Title: 4-Hydroperoxy-2-nonenal

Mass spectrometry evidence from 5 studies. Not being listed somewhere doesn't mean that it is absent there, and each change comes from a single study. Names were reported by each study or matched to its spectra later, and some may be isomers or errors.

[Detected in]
• larva (Danio rerio)  1 study
• fibroblasts (Homo sapiens)  1 study
• skeletal muscle (Mus musculus)  1 study
• soft tissue sarcoma (Mus musculus)  1 study
• liver (Mus musculus)  1 study
• bone marrow-derived macrophages (Mus musculus)  1 study